**Bos taurus COL5A3, Collagen type V alpha 3 chain [F1MJQ6]**

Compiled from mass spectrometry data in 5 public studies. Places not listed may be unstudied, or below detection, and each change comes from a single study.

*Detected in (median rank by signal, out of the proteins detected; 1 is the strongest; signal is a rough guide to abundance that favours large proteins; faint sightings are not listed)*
vitreous humor; no. 680 of 1200 (1 study)
testis; no. 2300 of 4400 (1 study)

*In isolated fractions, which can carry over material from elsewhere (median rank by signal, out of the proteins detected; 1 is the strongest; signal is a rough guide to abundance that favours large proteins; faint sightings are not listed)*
bone, hydroxylamine extract of residue; no. 6 of 290 (1 study)
bone, hydroxylamine extract; no. 13 of 410 (1 study)
oviduct, decellularized extracellular matrix; no. 110 of 2500 (1 study)
ovarian cortex, decellularized extracellular matrix; no. 110 of 1900 (1 study)
endometrium, decellularized extracellular matrix; no. 120 of 1900 (1 study)
ovarian medulla, decellularized extracellular matrix; no. 140 of 2200 (1 study)

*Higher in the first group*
conventional differentiation medium vs undifferentiated myoblasts in myoblast medium, in primary bovine myoblast lines derived from skeletal muscle and expanded in culture: 1.5x (n=2)